## Blood plasma proteome of adult male C57BL/6J mice after cardiac surgery, myocardial infarction and in untreated controls

Plasma was collected from male C57BL/6J mice 24 hours after one of several procedures and pooled across them. The procedures were no treatment, sham open-chest surgery, permanent ligation of the left anterior descending coronary artery (non-reperfused infarction), or a 45-minute ligation followed by reperfusion. Plasma proteins come mostly from the liver, with smaller contributions from blood cells and from tissues that leak proteins into the circulation, such as damaged heart muscle.

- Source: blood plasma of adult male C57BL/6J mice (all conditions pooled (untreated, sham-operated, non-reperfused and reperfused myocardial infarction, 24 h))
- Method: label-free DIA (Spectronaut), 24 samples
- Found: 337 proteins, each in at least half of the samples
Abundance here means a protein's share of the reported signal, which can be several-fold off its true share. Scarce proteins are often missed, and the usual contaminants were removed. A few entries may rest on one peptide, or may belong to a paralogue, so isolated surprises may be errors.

- Alb, Albumin [P07724]: 350000 ppm
- Apoa1, Apolipoprotein A-I [Q00623]: 65000 ppm
- Hpx, Hemopexin [Q91X72]: 42000 ppm
- Pzp, Pregnancy zone protein [Q61838]: 40000 ppm
- Serpina1b, Alpha-1-antitrypsin 1-2 [P22599]: 38000 ppm
- Tf, Serotransferrin [Q921I1]: 34000 ppm
- Fgg, Fibrinogen gamma chain [Q8VCM7]: 34000 ppm
- Fga, Fibrinogen alpha chain [E9PV24]: 28000 ppm
- Fgb, Fibrinogen beta chain [Q8K0E8]: 19000 ppm
- Hp, Haptoglobin [Q61646]: 15000 ppm
- Apoa2, Apolipoprotein A-II [P09813]: 15000 ppm
- Serpina3m, Serine protease inhibitor A3M [Q03734]: 15000 ppm
- Serpina1a, Alpha-1-antitrypsin 1-1 [P07758]: 12000 ppm
- Serpina3k, Serine protease inhibitor A3K [P07759]: 10000 ppm
- C3, Complement C3 [P01027]: 10000 ppm
- Saa2, Serum amyloid A-2 protein [P05367]: 9100 ppm
- Serpina3n, Serine protease inhibitor A3N [Q91WP6]: 8100 ppm
- Ttr, Transthyretin [P07309]: 7900 ppm
- Kng1, Kininogen-1 [O08677]: 7700 ppm
- Itih4, Inter alpha-trypsin inhibitor, heavy chain 4 [A6X935]: 7500 ppm
- Gc, Vitamin D-binding protein [P21614]: 7300 ppm
- Serpina1e, Alpha-1-antitrypsin 1-5 [Q00898]: 6900 ppm
- Saa1, Serum amyloid A-1 protein [P05366]: 6300 ppm
- Mug1, Murinoglobulin-1 [P28665]: 5900 ppm
- Apoe, Apolipoprotein E [P08226]: 4700 ppm
- Ces1c, Carboxylesterase 1C [P23953]: 4700 ppm
- Serpina1d, Alpha-1-antitrypsin 1-4 [Q00897]: 4600 ppm
- Hbb-b2, Hemoglobin subunit beta-2 [P02089]: 3900 ppm
- Ahsg, Alpha-2-HS-glycoprotein [P29699]: 3400 ppm
- Apoh, Beta-2-glycoprotein 1 [Q01339]: 3300 ppm
- Clu, Clusterin [Q06890]: 3200 ppm
- Apoc1, Apolipoprotein C-I [P34928]: 3200 ppm
- Hba, Hemoglobin subunit alpha [P01942]: 3200 ppm
- Orm2, Alpha-1-acid glycoprotein 2 [P07361]: 2800 ppm
- Cp, Ceruloplasmin [Q61147]: 2800 ppm
- Plg, Plasminogen [P20918]: 2700 ppm
- Serpinc1, Antithrombin-III [P32261]: 2600 ppm
- Cfh, Complement factor H [P06909]: 2300 ppm
- Ighm, Immunoglobulin heavy constant mu [P01872]: 2200 ppm
- Vtn, Vitronectin [P29788]: 2100 ppm
- F2, Prothrombin [P19221]: 2000 ppm
- Hrg, Histidine-rich glycoprotein [Q9ESB3]: 2000 ppm
- Serpinf2, Alpha-2-antiplasmin [Q61247]: 2000 ppm
- Mup18/Mup6/Mup11, Major urinary protein 18 [A2BIM8]: 1900 ppm
- Cfb, Complement factor B [P04186]: 1900 ppm
- Prdx1, Peroxiredoxin-1 [P35700]: 1800 ppm
- Gsn, Gelsolin [P13020]: 1400 ppm
- H2-Q10, H-2 class I histocompatibility antigen, Q10 alpha chain [P01898]: 1300 ppm
- Apoa4, Apolipoprotein A-IV [P06728]: 1300 ppm
- Actb/Actg1, Actin, cytoplasmic 1 [P60710]: 1300 ppm
- Apob, Apolipoprotein B-100 [E9Q414]: 1200 ppm
- Serping1, Plasma protease C1 inhibitor [P97290]: 1200 ppm
- C8a, Complement component C8 alpha chain [Q8K182]: 1200 ppm
- Fetub, Fetuin-B [Q9QXC1]: 1200 ppm
- Azgp1, Zinc-alpha-2-glycoprotein [Q64726]: 1100 ppm
- Inhca, Inhibitor of carbonic anhydrase [Q9DBD0]: 1100 ppm
- Fn1, Fibronectin [P11276]: 1100 ppm
- C5, Complement C5 [P06684]: 1000 ppm
- Ighg2b, Immunoglobulin heavy constant gamma 2B [P01867]: 990 ppm
- Apom, Apolipoprotein M [Q9Z1R3]: 990 ppm
- P03987, Ig gamma-3 chain C region: 960 ppm
- Cpn2, Carboxypeptidase N subunit 2 [Q9DBB9]: 950 ppm
- Apoc3, Apolipoprotein C-III [P33622]: 950 ppm
- Itih3, Inter-alpha-trypsin inhibitor heavy chain H3 [Q61704]: 910 ppm
- Itih1, Inter-alpha-trypsin inhibitor heavy chain H1 [Q61702]: 880 ppm
- Qsox1, Sulfhydryl oxidase 1 [Q8BND5]: 880 ppm
- Igkc, Immunoglobulin kappa constant [P01837]: 860 ppm
- C9, Complement component C9 [P06683]: 860 ppm
- Ambp, Protein AMBP [Q07456]: 860 ppm
- Cfi, Complement factor I [Q61129]: 800 ppm
- Itih2, Inter-alpha-trypsin inhibitor heavy chain H2 [Q61703]: 790 ppm
- Ighg1, Ig gamma-1 chain C region secreted form [P01868]: 790 ppm
- Cpb2, Carboxypeptidase B2 [Q9JHH6]: 780 ppm
- C8g, Complement component C8 gamma chain [Q8VCG4]: 780 ppm
- Psmb8, Proteasome subunit beta type-8 [P28063]: 760 ppm
- Il1rap, Interleukin-1 receptor accessory protein [Q61730]: 720 ppm
- C4b, Complement C4-B [P01029]: 710 ppm
- Selenbp1/Selenbp2, Methanethiol oxidase [P17563]: 680 ppm
- Egfr, Epidermal growth factor receptor [Q01279]: 630 ppm
- C4bpa, C4b-binding protein [P08607]: 620 ppm
- Apcs, Serum amyloid P-component [P12246]: 600 ppm
- Saa4, Serum amyloid A-4 protein [P31532]: 560 ppm
- Afm, Afamin [O89020]: 530 ppm
- Apod, Apolipoprotein D [P51910]: 520 ppm
- Pkm, Pyruvate kinase PKM [P52480]: 520 ppm
- Cfd, Complement factor D [P03953]: 490 ppm
- P01864, Ig gamma-2A chain C region secreted form: 470 ppm
- Serpina6, Corticosteroid-binding globulin [Q06770]: 470 ppm
- F10, Coagulation factor X [O88947]: 460 ppm
- Selenop, Selenoprotein P [P70274]: 460 ppm
- Gpx3, Glutathione peroxidase 3 [P46412]: 450 ppm
- Mbl2, Mannose-binding protein C [P41317]: 430 ppm
- Serpind1, Heparin cofactor 2 [P49182]: 430 ppm
- Serpina10, Protein Z-dependent protease inhibitor [Q8R121]: 430 ppm
- Gpld1, Phosphatidylinositol-glycan-specific phospholipase D [O70362]: 420 ppm
- Mup3, Major urinary protein 3 [P04939]: 420 ppm
- C8b, Complement component C8 beta chain [Q8BH35]: 410 ppm
- Klkb1, Plasma kallikrein [P26262]: 400 ppm
- Lum, Lumican [P51885]: 390 ppm
- Agt, Angiotensinogen [P11859]: 390 ppm
- Lifr, Leukemia inhibitory factor receptor [P42703]: 360 ppm
- P01631, Ig kappa chain V-II region 26-10: 360 ppm
- Pglyrp2, N-acetylmuramoyl-L-alanine amidase [Q8VCS0]: 350 ppm
- Jchain, Immunoglobulin J chain [P01592]: 340 ppm
- F13a1, Coagulation factor XIII A chain [Q8BH61]: 340 ppm
- P01878, Ig alpha chain C region: 340 ppm
- Hbb-b1, Hemoglobin subunit beta-1 [P02088]: 320 ppm
- Lcn2, Neutrophil gelatinase-associated lipocalin [P11672]: 290 ppm
- Lcat, Phosphatidylcholine-sterol acyltransferase [P16301]: 290 ppm
- Crp, C-reactive protein [P14847]: 270 ppm
- P01637, Ig kappa chain V-V region T1: 270 ppm
- F12, Coagulation factor XII [Q80YC5]: 250 ppm
- C1s1, Complement C1s-1 subcomponent [Q8CG14]: 230 ppm
- Cfp, Properdin [P11680]: 220 ppm
- Proz, Vitamin K-dependent protein Z [Q9CQW3]: 220 ppm
- Adh1, Alcohol dehydrogenase 1 [P00329]: 210 ppm
- Fcn1, Ficolin-1 [O70165]: 210 ppm
- C1ra, Complement C1r-A subcomponent [Q8CG16]: 200 ppm
- P01644, Ig kappa chain V-V region HP R16.7: 190 ppm
- Prdx5, Peroxiredoxin-5, mitochondrial [P99029]: 190 ppm
- Igfals, Insulin-like growth factor-binding protein complex acid labile subunit [P70389]: 180 ppm
- C1qb, Complement C1q subcomponent subunit B [P14106]: 180 ppm
- F13b, Coagulation factor XIII B chain [Q07968]: 180 ppm
- A2m, Alpha-2-macroglobulin-P [Q6GQT1]: 180 ppm
- P01728, Immunoglobulin lambda variable 2: 170 ppm
- Masp2, Mannan-binding lectin serine protease 2 [Q91WP0]: 160 ppm
- P06330, Ig heavy chain V region AC38 205.12: 160 ppm
- Cpn1, Carboxypeptidase N catalytic chain [Q9JJN5]: 160 ppm
- Cd5l, CD5 antigen-like [Q9QWK4]: 160 ppm
- Ces2e, Pyrethroid hydrolase Ces2e [Q8BK48]: 160 ppm
- Aldoa, Fructose-bisphosphate aldolase A [P05064]: 150 ppm
- Ca2, Carbonic anhydrase 2 [P00920]: 150 ppm
- Mbl1, Mannose-binding protein A [P39039]: 140 ppm
- H2-D1, H-2 class I histocompatibility antigen, D-B alpha chain [P01899]: 130 ppm
- Scgb1a1, Uteroglobin [Q06318]: 130 ppm
- P04940, Ig kappa chain V-VI region NQ2-17.4.1: 130 ppm
- F5, Coagulation factor V [O88783]: 130 ppm
- Mup2, Major urinary protein 2 [P11589]: 120 ppm
- Fbln1, Fibulin-1 [Q08879]: 120 ppm
- Proc, Vitamin K-dependent protein C [P33587]: 120 ppm
- C1qc, Complement C1q subcomponent subunit C [Q02105]: 120 ppm
- Ces1, Liver carboxylesterase 1 [Q8VCC2]: 110 ppm
- Masp1, Mannan-binding lectin serine protease 1 [P98064]: 110 ppm
- Serpinf1, Pigment epithelium-derived factor [P97298]: 110 ppm
- Igkv5-48, Immunoglobulin kappa variable 5-48 [P01642]: 110 ppm
- Fabp4, Fatty acid-binding protein, adipocyte [P04117]: 110 ppm
- P01680, Ig kappa chain V-IV region S107B: 100 ppm
- Adipoq, Adiponectin [Q60994]: 100 ppm
- Igkv6-17, Immunoglobulin kappa chain variable 6-17 [P01633]: 100 ppm
- Apoc4, Apolipoprotein C-IV [Q61268]: 100 ppm
- Rbp4, Retinol-binding protein 4 [Q00724]: 98 ppm
- C1qa, Complement C1q subcomponent subunit A [P98086]: 98 ppm
- Apoc2, Apolipoprotein C-II [Q05020]: 97 ppm
- Hgfac, Hepatocyte growth factor activator serine protease [Q9R098]: 96 ppm
- Ecm1, Extracellular matrix protein 1 [Q61508]: 96 ppm
- Igkv12-41, Immunoglobulin kappa chain variable 12-41 [P01635]: 94 ppm
- Man1a1, Mannosyl-oligosaccharide 1,2-alpha-mannosidase IA [P45700]: 89 ppm
- Iglc2, Ig lambda-2 chain C region [P01844]: 88 ppm
- Pros1, Vitamin K-dependent protein S [Q08761]: 83 ppm
- P01725, Ig lambda-1 chain V region S178: 82 ppm
- Tpm1, Tropomyosin alpha-1 chain [P58771]: 80 ppm
- Pltp, Phospholipid transfer protein [P55065]: 78 ppm
- P01787, Ig heavy chain V regions TEPC 15/S107/HPCM1/HPCM2/HPCM3: 77 ppm
- Igkv9-120, Immunoglobulin kappa chain variable 9-120 [P01639]: 77 ppm
- F9, Coagulation factor IX [P16294]: 76 ppm
- Lyz2, Lysozyme C-2 [P08905]: 75 ppm
- Cycs, Cytochrome c, somatic [P62897]: 74 ppm
- Prg4, Proteoglycan 4 [Q9JM99]: 74 ppm
- Habp2, Factor VII-activating protease [Q8K0D2]: 73 ppm
- Mup1, Major urinary protein 1 [P11588]: 72 ppm
- Ldha, L-lactate dehydrogenase A chain [P06151]: 71 ppm
- Pon1, Serum paraoxonase/arylesterase 1 [P52430]: 70 ppm
- Acta2/Actc1/Acta1, Actin, aortic smooth muscle [P62737]: 66 ppm
- Gapdh, Glyceraldehyde-3-phosphate dehydrogenase [P16858]: 66 ppm
- Cir1, Corepressor interacting with RBPJ 1 [Q9DA19]: 65 ppm
- Vwf, von Willebrand factor [Q8CIZ8]: 62 ppm
- Efemp1, EGF-containing fibulin-like extracellular matrix protein 1 [Q8BPB5]: 62 ppm
- Pi16, Peptidase inhibitor 16 [Q9ET66]: 60 ppm
- H2ac4/H2ac6/H2ac7/…, Histone H2A type 1-B [C0HKE1]: 60 ppm
- Ppia, Peptidyl-prolyl cis-trans isomerase A [P17742]: 59 ppm
- P01660, Ig kappa chain V-III region PC 3741/TEPC 111: 59 ppm
- C2, Complement C2 [P21180]: 59 ppm
- Lbp, Lipopolysaccharide-binding protein [Q61805]: 59 ppm
- Cse1l, Exportin-2 [Q9ERK4]: 59 ppm
- Fgl1, Fibrinogen-like protein 1 [Q71KU9]: 58 ppm
- P18528, Ig heavy chain V region 6.96: 57 ppm
- Ckm, Creatine kinase M-type [P07310]: 56 ppm
- Serpina3c, Serine protease inhibitor A3C [P29621]: 56 ppm
- Cst3, Cystatin-C [P21460]: 56 ppm
- H4c1, Histone H4 [P62806]: 56 ppm
- Igf1, Insulin-like growth factor 1 [P05017]: 55 ppm
- P01636, Ig kappa chain V-V region MOPC 149: 55 ppm
- Psap, Prosaposin [Q61207]: 54 ppm
- Orm1, Alpha-1-acid glycoprotein 1 [Q60590]: 54 ppm
- Btd, Biotinidase [Q8CIF4]: 53 ppm
- P01654, Ig kappa chain V-III region PC 2880/PC 1229: 53 ppm
- Spp2, Secreted phosphoprotein 24 [Q8K1I3]: 51 ppm
- Psma5, Proteasome subunit alpha type-5 [Q9Z2U1]: 51 ppm
- Ltf, Lactotransferrin [P08071]: 50 ppm
- Clec3b, Tetranectin [P43025]: 50 ppm
- Csf1r, Macrophage colony-stimulating factor 1 receptor [P09581]: 47 ppm
- Ctsb, Cathepsin B [P10605]: 46 ppm
- Pla2g7, Platelet-activating factor acetylhydrolase [Q60963]: 45 ppm
- Myh14, Myosin-14 [Q6URW6]: 45 ppm
- Sod3, Extracellular superoxide dismutase [Cu-Zn] [O09164]: 44 ppm
- Vcam1, Vascular cell adhesion protein 1 [P29533]: 44 ppm
- Lcp1, Plastin-2 [Q61233]: 43 ppm
- Tcn2, Transcobalamin-2 [O88968]: 43 ppm
- P01746, Ig heavy chain V region 93G7: 41 ppm
- Cfl1, Cofilin-1 [P18760]: 40 ppm
- Hspa5, Endoplasmic reticulum chaperone BiP [P20029]: 39 ppm
- Eno1, Alpha-enolase [P17182]: 39 ppm
- H2bc7/H2bc14/H2bc3/…, Histone H2B type 1-F/J/L [P10853]: 38 ppm
- Pygm, Glycogen phosphorylase, muscle form [Q9WUB3]: 38 ppm
- Myh1, Myosin-1 [Q5SX40]: 37 ppm
- Tubb4b, Tubulin beta-4B chain [P68372]: 36 ppm
- Thbs4, Thrombospondin-4 [Q9Z1T2]: 36 ppm
- Ace, Angiotensin-converting enzyme [P09470]: 35 ppm
- Pfn1, Profilin-1 [P62962]: 35 ppm
- H2-Q8, H-2 class I histocompatibility antigen, Q8 alpha chain [P14430]: 35 ppm
- Cpq, Carboxypeptidase Q [Q9WVJ3]: 34 ppm
- P01843, Ig lambda-1 chain C region: 34 ppm
- F7, Coagulation factor VII [P70375]: 34 ppm
- Hspa8, Heat shock cognate 71 kDa protein [P63017]: 34 ppm
- Hsp90aa1, Heat shock protein HSP 90-alpha [P07901]: 34 ppm
- Vcl, Vinculin [Q64727]: 33 ppm
- Myl1, Myosin light chain 1/3, skeletal muscle isoform [P05977]: 33 ppm
- Bpifa2, BPI fold-containing family A member 2 [P07743]: 33 ppm
- Mst1, Hepatocyte growth factor-like protein [P26928]: 32 ppm
- P04945, Ig kappa chain V-VI region NQ2-6.1: 32 ppm
- Fbln5, Fibulin-5 [Q9WVH9]: 32 ppm
- Thbs1, Thrombospondin-1 [P35441]: 31 ppm
- Amy1, Alpha-amylase 1 [P00687]: 31 ppm
- Fabp3, Fatty acid-binding protein, heart [P11404]: 30 ppm
- Ywhah, 14-3-3 protein eta [P68510]: 30 ppm
- Bche, Cholinesterase [Q03311]: 30 ppm
- Grn, Progranulin [P28798]: 29 ppm
- P03976, Ig kappa chain V-II region 17S29.1: 29 ppm
- Psmb1, Proteasome subunit beta type-1 [O09061]: 28 ppm
- Pf4, Platelet factor 4 [Q9Z126]: 28 ppm
- Lpl, Lipoprotein lipase [P11152]: 27 ppm
- Clec11a, C-type lectin domain family 11 member A [O88200]: 27 ppm
- Cdh1, Cadherin-1 [P09803]: 27 ppm
- P01675, Ig kappa chain V-VI region XRPC 44: 27 ppm
- Ldhb, L-lactate dehydrogenase B chain [P16125]: 26 ppm
- Ctse, Cathepsin E [P70269]: 26 ppm
- Hsp90ab1, Heat shock protein HSP 90-beta [P11499]: 26 ppm
- Psma7, Proteasome subunit alpha type-7 [Q9Z2U0]: 26 ppm
- Smoc1, SPARC-related modular calcium-binding protein 1 [Q8BLY1]: 26 ppm
- Gp1ba, Platelet glycoprotein Ib alpha chain [O35930]: 25 ppm
- Pgam2, Phosphoglycerate mutase 2 [O70250]: 24 ppm
- P01630, Ig kappa chain V-II region 7S34.1: 24 ppm
- Clic1, Chloride intracellular channel protein 1 [Q9Z1Q5]: 23 ppm
- Psma4, Proteasome subunit alpha type-4 [Q9R1P0]: 23 ppm
- P01804, Ig heavy chain V-III region HPC76: 23 ppm
- Igfbp3, Insulin-like growth factor-binding protein 3 [P47878]: 23 ppm
- Psma3, Proteasome subunit alpha type-3 [O70435]: 22 ppm
- Man2b1, Lysosomal alpha-mannosidase [O09159]: 22 ppm
- P18525, Ig heavy chain V region 5-84: 22 ppm
- Mug2, Murinoglobulin-2 [P28666]: 22 ppm
- Apoa5, Apolipoprotein A-V [Q8C7G5]: 21 ppm
- Ngp, Neutrophilic granule protein [O08692]: 21 ppm
- Ctsz, Cathepsin Z [Q9WUU7]: 20 ppm
- Mdh1, Malate dehydrogenase, cytoplasmic [P14152]: 20 ppm
- Postn, Periostin [Q62009]: 19 ppm
- Psmb7, Proteasome subunit beta type-7 [P70195]: 19 ppm
- Tfrc, Transferrin receptor protein 1 [Q62351]: 19 ppm
- Tuba1b/Tuba1a/Tuba1c, Tubulin alpha-1B chain [P05213]: 19 ppm
- Ptma, Prothymosin alpha [P26350]: 18 ppm
- Ckmt2, Creatine kinase S-type, mitochondrial [Q6P8J7]: 18 ppm
- Ywhaq, 14-3-3 protein theta [P68254]: 18 ppm
- Ttn, Titin [A2ASS6]: 18 ppm
- Il18bp, Interleukin-18-binding protein [Q9Z0M9]: 17 ppm
- Icam1, Intercellular adhesion molecule 1 [P13597]: 17 ppm
- Tgfbi, Transforming growth factor-beta-induced protein ig-h3 [P82198]: 17 ppm
- F11, Coagulation factor XI [Q91Y47]: 16 ppm
- Prdx2, Peroxiredoxin-2 [Q61171]: 16 ppm
- Rap1a/Rap1b, Ras-related protein Rap-1A [P62835]: 16 ppm
- Ywhaz, 14-3-3 protein zeta/delta [P63101]: 16 ppm
- Flna, Filamin-A [Q8BTM8]: 16 ppm
- Calm1/Calm2/Calm3, Calmodulin-1 [P0DP26]: 16 ppm
- Psma2, Proteasome subunit alpha type-2 [P49722]: 15 ppm
- Colec11, Collectin-11 [Q3SXB8]: 15 ppm
- Serpina7, Thyroxine-binding globulin [P61939]: 15 ppm
- Hamp, Hepcidin [Q9EQ21]: 15 ppm
- Igfbp4, Insulin-like growth factor-binding protein 4 [P47879]: 15 ppm
- Fermt3, Fermitin family homolog 3 [Q8K1B8]: 14 ppm
- Rnase4, Ribonuclease 4 [Q9JJH1]: 14 ppm
- Col1a1, Collagen alpha-1(I) chain [P11087]: 14 ppm
- Tpm2, Tropomyosin beta chain [P58774]: 14 ppm
- Actn3, Alpha-actinin-3 [O88990]: 13 ppm
- Coro1a, Coronin-1A [O89053]: 13 ppm
- Myh9, Myosin-9 [Q8VDD5]: 13 ppm
- Gda, Guanine deaminase [Q9R111]: 13 ppm
- H2-K1, H-2 class I histocompatibility antigen, K-D alpha chain [P01902]: 12 ppm
- Nme2, Nucleoside diphosphate kinase B [Q01768]: 12 ppm
- Mmp19, Matrix metalloproteinase-19 [Q9JHI0]: 12 ppm
- Cdh5, Cadherin-5 [P55284]: 11 ppm
- Aldob, Fructose-bisphosphate aldolase B [Q91Y97]: 11 ppm
- H3-5/H3c1/H3c2/…, Histone H3.3C [P02301]: 11 ppm
- Gpx1, Glutathione peroxidase 1 [P11352]: 11 ppm
- Tln1, Talin-1 [P26039]: 11 ppm
- Col1a2, Collagen alpha-2(I) chain [Q01149]: 10 ppm
- Umod, Uromodulin [Q91X17]: 10 ppm
- Il1r2, Interleukin-1 receptor type 2 [P27931]: 9.9 ppm
- Ubb/Ubc/Rps27a/…, Polyubiquitin-B [P0CG49]: 9.7 ppm
- Tkt, Transketolase [P40142]: 9.7 ppm
- Tuba4a, Tubulin alpha-4A chain [P68368]: 9.6 ppm
- Tfpi, Tissue factor pathway inhibitor [O54819]: 9.3 ppm
- Sell, L-selectin [P18337]: 9.1 ppm
- Pcsk9, Proprotein convertase subtilisin/kexin type 9 [Q80W65]: 8.9 ppm
- Nrp1, Neuropilin-1 [P97333]: 8.6 ppm
- Slc4a1, Band 3 anion transport protein [P04919]: 8.5 ppm
- Myh4, Myosin-4 [Q5SX39]: 8 ppm
- Arf3/Arf1/Arf5, ADP-ribosylation factor 3 [P61205]: 7.5 ppm
- Pgd, 6-phosphogluconate dehydrogenase, decarboxylating [Q9DCD0]: 7.4 ppm
- Ca1, Carbonic anhydrase 1 [P13634]: 7.2 ppm
- Lipc, Hepatic triacylglycerol lipase [P27656]: 6.9 ppm
- Cap1, Adenylyl cyclase-associated protein 1 [P40124]: 6.9 ppm
- Sord, Sorbitol dehydrogenase [Q64442]: 6.6 ppm
- Esd, S-formylglutathione hydrolase [Q9R0P3]: 6.5 ppm
- Ctbs, Di-N-acetylchitobiase [Q8R242]: 6.4 ppm
- Eef1a1, Elongation factor 1-alpha 1 [P10126]: 5.9 ppm
- Psma6, Proteasome subunit alpha type-6 [Q9QUM9]: 5.8 ppm
- Aldh1a1, Aldehyde dehydrogenase 1A1 [P24549]: 5.7 ppm
- Mmp2, 72 kDa type IV collagenase [P33434]: 5 ppm
- Arhgdib, Rho GDP-dissociation inhibitor 2 [Q61599]: 5 ppm
- Pgk1, Phosphoglycerate kinase 1 [P09411]: 4.8 ppm
- Col3a1, Collagen alpha-1(III) chain [P08121]: 4.6 ppm
- Znf551, Zinc finger protein 551 [B2RUI1]: 4.3 ppm
- Cd93, Complement component C1q receptor [O89103]: 4.2 ppm
- Ca3, Carbonic anhydrase 3 [P16015]: 4.1 ppm
- Igfbp5, Insulin-like growth factor-binding protein 5 [Q07079]: 4 ppm
- Ctsd, Cathepsin D [P18242]: 3.9 ppm
- Cat, Catalase [P24270]: 3.8 ppm
- Fuca1, Tissue alpha-L-fucosidase [Q99LJ1]: 2.6 ppm
- Xdh, Xanthine dehydrogenase/oxidase [Q00519]: 1.7 ppm

The list is led by albumin, apolipoproteins, fibrinogen chains, transferrin, hemopexin and the mouse serpin family, the classic high-abundance plasma proteins. Serum amyloid A-1 and A-2 rank fairly high, which fits an acute-phase response in animals that had chest surgery. Hemoglobin chains point to some red-cell lysis during blood handling, and the major urinary proteins are liver-secreted proteins typical of male mice.